**Cers4 (Ceramide synthase 4), Mus musculus**

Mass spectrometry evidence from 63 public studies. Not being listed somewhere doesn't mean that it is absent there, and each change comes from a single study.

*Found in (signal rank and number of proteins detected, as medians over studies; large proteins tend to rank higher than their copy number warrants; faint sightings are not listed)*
- paw skin | #1600 of 6900 (2 studies)
- colon epithelium (Mus musculus with Citrobacter rodentium) | #1600 of 6300 (1 study)
- skin | #1700 of 5100 (2 studies, 1200 to 2100)
- cardiomyocytes | #2300 of 5500 (1 study)
- J774A.1 cells | #2400 of 5900 (1 study)
- γδT17 cells | #2600 of 6100 (1 study)
- subcutaneous adipose tissue | #3300 of 8700 (1 study)
- intestinal epithelial cells | #3100 of 7300 (1 study)
- dorsal root ganglion | #3400 of 7900 (3 studies, 3100 to 4400)
- intestinal organoids | #2900 of 5300 (2 studies, 2700 to 3100)
- visceral adipose tissue | #3700 of 8700 (1 study)
- heart | #3300 of 6600 (2 studies, 3100 to 3400)
- CD4+ T cells | #3600 of 7500 (2 studies, 3400 to 3800)
- retina | #3600 of 6700 (4 studies, 3000 to 4200)
- Neuro-2a cells | #3800 of 7200 (2 studies, 2900 to 4600)
- femur | #3500 of 6200 (1 study)
- left atrium | #3400 of 5500 (1 study)
- colon epithelial cells | #3900 of 6800 (3 studies, 2800 to 4400)
- small intestine | #4000 of 6900 (1 study)
- gonadal white adipocytes | #4200 of 7600 (1 study)
- sciatic nerve | #4200 of 7100 (2 studies, 4000 to 4300)
- lung | #4600 of 8800 (4 studies, 3200 to 5300)
- Th2 cells | #4200 of 7100 (1 study)
- brain endothelial cells | #4300 of 7200 (1 study)
- right atrium | #3700 of 5500 (1 study)
- colon | #5000 of 9400 (2 studies, 4100 to 5800)
- cortical astrocytes | #4200 of 6500 (1 study)
- cytotoxic T cells | #4400 of 6800 (2 studies, 4300 to 4400)
- kidney glomerulus | #5100 of 8800 (1 study)
- NIH-3T3 cells | #4500 of 6800 (1 study)
- IMG microglial cells | #4700 of 7300 (1 study)
- brown adipose tissue | #4900 of 7900 (1 study)
- thoracic aorta | #5100 of 7900 (1 study)
- embryonic stem cells | #4900 of 7200 (1 study)
- B16-F10 cells | #5100 of 7400 (1 study)
- glomeruli | #5900 of 9700 (1 study)
- CD8+ T cells | #5300 of 7700 (1 study)
- brain | #5400 of 7800 (3 studies, 260 to 6500)

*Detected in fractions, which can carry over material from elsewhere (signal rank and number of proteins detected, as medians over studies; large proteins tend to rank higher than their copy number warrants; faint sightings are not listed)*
- bone marrow, membranes | #2600 of 8900 (1 study)

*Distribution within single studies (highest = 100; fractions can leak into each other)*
- paw skin 100, dorsal root ganglion 21, dorsal spinal cord 5

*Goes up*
- primary B cells from mouse lymph nodes; activated vs naive: 2x (n=3)
- FACS-sorted blood progenitor cells from mice; GATA-2 -77 enhancer mutant vs wild type: 2.8x (n=3)
- EpCAM+ colonic epithelial cells sorted from distal colon of C57BL/6 mice; wild-type C. rodentium-attached cells (6 dpi) vs uninfected: 1.4x (n=3)
- EpCAM+ colonic epithelial cells sorted from distal colon of C57BL/6 mice; CRM12 C. rodentium-attached cells (6 dpi) vs uninfected: 1.6x (n=3)
- EpCAM+ colonic epithelial cells sorted from distal colon of C57BL/6 mice; C. rodentium-attached vs non-attached cells, CRM12 infection at 6 dpi: 1.3x (n=3)
- NP-40 soluble fraction of left ventricles of 14-17 week old mice; Rbm20 P635L knock-in vs wild type: 1.3x (n=6)
- NP-40 soluble fraction of left ventricles of 14-17 week old mice; Rbm20 R636Q knock-in vs wild type: 1.5x (n=6)
- pancreas of mice; cerulein-induced acute pancreatitis vs sham: 1.7x (n=6)
- spleen of C57BL/6J mice; 4 weeks vs 1 week of age: 1.5x (n=10)
- visceral white adipose tissue of adult male C57BL/6 mice; high-fat diet vs control diet: 2.4x (n=6)
- visceral white adipose tissue of adult male C57BL/6 mice; high-fat diet in low responders vs control diet: 2.6x (n=6)

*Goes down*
- B cells purified from lymph nodes of adult C57BL/6 mice; anti-IgM (40 h) vs naive: 5.6x (n=3)
- B cells purified from lymph nodes of adult C57BL/6 mice; anti-IgM + anti-CD40 (40 h) vs naive: quantified only in naive (n=3)
- primary CD4+ T cells from mice transduced with a Foxk1 vector vs primary CD4+ T cells from mice transduced with an empty vector; FOXK1 overexpression vs empty vector, both activated with CD3/CD28 for 24 h: 1.6x (n=4)
- sciatic nerve of 4-week-old male mice; spared nerve injury vs sham surgery, 14 days after: 1.7x (n=6)
- back skin of adult mice; imiquimod with vehicle gel vs vehicle gel only: 3.4x (n=6)

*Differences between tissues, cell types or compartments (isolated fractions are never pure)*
- heart tissue of mice; left atrium vs left ventricle: 4.4x higher (n=3)

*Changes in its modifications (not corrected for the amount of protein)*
- S342 phosphorylation (Q9D6J1): mouse 3T3-L1 adipocytes differentiated in culture; chronic insulin vs untreated, both insulin-stimulated: 5.6x lower (n=4)
- S349 and/or S350 phosphorylation (Q9D6J1): mouse 3T3-L1 adipocytes differentiated in culture; chronic insulin vs untreated, both insulin-stimulated: 6.2x lower (n=4)
- S349 and/or S350 phosphorylation (Q9D6J1): mouse Ba/F3 pro-B cells expressing JAK2; JAK2 V617F vs wild-type JAK2, both untreated: 2.3x higher (n=4)
- S349 and/or S350 phosphorylation (Q9D6J1): mouse Ba/F3 pro-B cells expressing JAK2 V617F; Ybx1 shRNA knockdown vs non-targeting shRNA: 2.6x higher (n=4)
- S349 and/or S350 phosphorylation (Q9D6J1): mouse embryonic stem cells (E14TG2a) differentiated towards epiblast-like cells; 72 h of epiblast-like cell induction vs untreated: 11x higher (n=4)
- S349 and/or S350 phosphorylation (Q9D6J1): quiescent primary lung fibroblasts from mice, grown to confluence in culture; 32 °C vs 37 °C, both in 350 mOsm/l medium: 1.8x higher (n=2)